# Saccharomyces cerevisiae Uncharacterized membrane protein TOS7 (TOS7)

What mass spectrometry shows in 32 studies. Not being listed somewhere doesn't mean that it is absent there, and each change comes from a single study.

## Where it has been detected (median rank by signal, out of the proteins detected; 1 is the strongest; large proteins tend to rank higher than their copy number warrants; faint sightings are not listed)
- cultured cells; #2000 of 3800 (23 studies, middle half 1700 to 2400)

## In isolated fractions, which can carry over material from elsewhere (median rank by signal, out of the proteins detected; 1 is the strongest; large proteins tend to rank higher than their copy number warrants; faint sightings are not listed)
- cultured cells, carbonate-washed membranes; #440 of 2900 (1 study)
- cultured cells, ER membranes, Rtn1 immunoisolation; #500 of 2300 (1 study)
- cultured cells, ER membranes, Elo3 immunoisolation; #570 of 2100 (1 study)
- cultured cells, insoluble fraction; #800 of 2800 (1 study)
- cultured cells, 12,000 g pellet; #940 of 3600 (1 study)
- cultured cells, crude membranes; #1000 of 3500 (1 study)

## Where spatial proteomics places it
- plasma membrane; yeast cells

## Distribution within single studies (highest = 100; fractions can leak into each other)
- fractions of cultured cells: carbonate-washed membranes 100, ER membranes, Rtn1 immunoisolation 81, crude membranes 45, whole 21
- fractions of cultured cells: 12,000 g pellet 100, 24,000 g pellet 58, 6,000 g pellet 58, 1,000 g pellet 36, down to 78,000 g pellet 6

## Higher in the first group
- wild-type Saccharomyces cerevisiae cells grown in SCD medium; tunicamycin (4 h) vs untreated: 1.7-fold (n=4)
- wild-type Saccharomyces cerevisiae cells grown in SCD medium; tunicamycin (2 h) vs untreated: 1.6-fold (n=4)
- Saccharomyces cerevisiae chemostat cultures at dilution rate 0.2 per hour; nitrogen limitation (C/N 30) vs carbon limitation: 3.2-fold (n=2)
- Saccharomyces cerevisiae chemostat cultures at dilution rate 0.2 per hour; nitrogen limitation (C/N 50) vs carbon limitation: 2.7-fold (n=2)
- Saccharomyces cerevisiae chemostat cultures at dilution rate 0.2 per hour; nitrogen limitation (C/N 115) vs carbon limitation: 2.5-fold (n=2)
- Saccharomyces cerevisiae cells; Hsf1 depletion with Msn2/Msn4 deletion vs wild type, at 37 °C for 60 min: 2.2-fold (n=3)
- Saccharomyces cerevisiae cells; 30 min recovery vs YPE growth, wild type: 2-fold (n=3)
- Saccharomyces cerevisiae cells; 2 h recovery vs YPE growth, wild type: 2.7-fold (n=3)
- whole-cell homogenate of Saccharomyces cerevisiae (strain SSY122) cells grown in SCD medium; 8 mM DTT (2 h) vs untreated: 1.8-fold (n=3)
- whole-cell homogenate of Saccharomyces cerevisiae (strain SSY122) cells grown in SCD medium; 2 ug/ml tunicamycin (3 h) vs untreated: 1.5-fold (n=3)
- mitochondria isolated from Saccharomyces cerevisiae YPH499 cells; Sam37 S194E,S199E,T201E phosphomimetic mutant vs wild type, both at 37 °C: 1.8-fold (n=4)

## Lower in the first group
- chromatin fraction of alpha-factor G1-arrested Saccharomyces cerevisiae cells; Zeocin vs untreated, in wild-type cells: 1.4-fold (n=3)
- Saccharomyces cerevisiae cells; 42 °C for 60 min vs 25 °C, wild type: 2.7-fold (n=3)
- Saccharomyces cerevisiae cells; 37 °C for 60 min vs 25 °C, wild type: 1.9-fold (n=3)
- Saccharomyces cerevisiae BY4741 yeast cells; spe1 deletion vs wild type, both under 6 h nitrogen starvation: quantified only in wild type (n=4)
- Saccharomyces cerevisiae BY4741 cells; 2 h glycerol at 37°C vs glucose, wild type: 2.6-fold (n=4)
- Saccharomyces cerevisiae W303-derived yeast cells; atg13 deletion vs wild type, both under nitrogen starvation: 2-fold (n=3)
- Saccharomyces cerevisiae W303-derived yeast cells; atg13 pho81 double deletion vs wild type, both under nitrogen starvation: 2-fold (n=3)
- haploid Saccharomyces cerevisiae cells grown in SCD medium; glucose starvation in SC medium for 20 h vs exponential growth in glucose medium: 1.6-fold (n=4)
- mitochondria isolated from Saccharomyces cerevisiae YPH499 cells; 37 °C vs 23 °C in wild type: 2.9-fold (n=4)

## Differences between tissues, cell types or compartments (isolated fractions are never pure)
- Saccharomyces cerevisiae cells expressing Elo3 bait grown in SCD complete medium; Elo3-isolated ER membranes vs whole cell lysate: 9.2-fold higher (n=3)
- Saccharomyces cerevisiae cells expressing Rtn1 bait grown in SCD complete medium; Rtn1-isolated ER membranes vs whole cell lysate: 10-fold higher (n=3)

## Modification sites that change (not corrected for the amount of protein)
- S224 phosphorylation (Q08157): Saccharomyces cerevisiae cells grown in SD medium; 8 days of starvation vs exponential growth, both untreated: quantified only in exponential untreated (n=3)
- S224 phosphorylation (Q08157): Saccharomyces cerevisiae BY4741 cells; starvation vs exponential growth: 24-fold lower (n=2)
- S232 phosphorylation (Q08157): Saccharomyces cerevisiae cells grown in SD medium; PKA inhibitor vs untreated, under heat shock: 2.9-fold lower (n=3)
- S232 phosphorylation (Q08157): Saccharomyces cerevisiae cells grown in SD medium; 8 days of starvation vs exponential growth, both untreated: quantified only in exponential untreated (n=3)
- S232 phosphorylation (Q08157): Saccharomyces cerevisiae BY4741 cells; starvation vs exponential growth: 17-fold lower (n=2)
- S255 phosphorylation (Q08157): Saccharomyces cerevisiae wild-type cells grown in synthetic dextrose complete medium; nitrogen starvation vs exponential growth, wild type: 1.6-fold higher (n=6)
- S255 phosphorylation (Q08157): Saccharomyces cerevisiae BY4741 cells; starvation vs exponential growth: quantified only in Exponential (n=2)
- S271 and/or S274 phosphorylation (Q08157): Saccharomyces cerevisiae BY4741 cells; starvation vs exponential growth: quantified only in Exponential (n=2)
- S274 phosphorylation (Q08157): Saccharomyces cerevisiae wild-type cells grown in synthetic dextrose complete medium; nitrogen starvation vs exponential growth, wild type: 1.7-fold lower (n=6)